## Prip MIP17260p in Drosophila melanogaster

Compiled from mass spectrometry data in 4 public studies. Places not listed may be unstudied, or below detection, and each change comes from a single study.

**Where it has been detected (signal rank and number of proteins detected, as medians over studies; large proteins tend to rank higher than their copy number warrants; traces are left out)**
- flight muscle: no. 1200 of 2200 (1 study)
- prepupa: no. 3000 of 6900 (1 study)

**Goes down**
- P. entomophila infection (16 h) vs uninfected [dissected guts of adult male Drosophila melanogaster]: 2x (n=5)
- P. entomophila infection (16 h) vs uninfected [dissected guts of adult female Drosophila melanogaster]: 3x (n=5)
- heterozygous dilp1 mutation vs mtDNA mutator alone [whole third instar Drosophila melanogaster larvae]: 1.5x (n=4)